# At4g02010 (Protein kinase superfamily protein), Arabidopsis thaliana [AT4G02010]

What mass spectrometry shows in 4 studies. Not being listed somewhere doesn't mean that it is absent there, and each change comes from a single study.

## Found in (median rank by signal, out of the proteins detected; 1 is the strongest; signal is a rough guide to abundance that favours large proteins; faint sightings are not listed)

* whole plant	#3600 of 10000 (1 study)

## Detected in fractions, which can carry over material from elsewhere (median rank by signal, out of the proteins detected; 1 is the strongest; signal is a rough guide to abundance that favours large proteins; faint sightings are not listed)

* leaf, thylakoid membranes	#92 of 1100 (1 study)
* cultured cells, clathrin-coated vesicles	#1000 of 3400 (1 study)

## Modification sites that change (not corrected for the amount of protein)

* S354 and/or S358 phosphorylation (AT4G02010): Arabidopsis thaliana suspension cell cultures | phosphate vs phosphate-starved | 8.8× higher (n=4)
* S354 and/or S358 phosphorylation (AT4G02010): Arabidopsis thaliana suspension cell cultures | phosphite vs phosphate-starved | 5.1× higher (n=3)
* S364 phosphorylation (AT4G02010): Arabidopsis thaliana suspension cell cultures | phosphate vs phosphate-starved | quantified only in phosphate (n=4)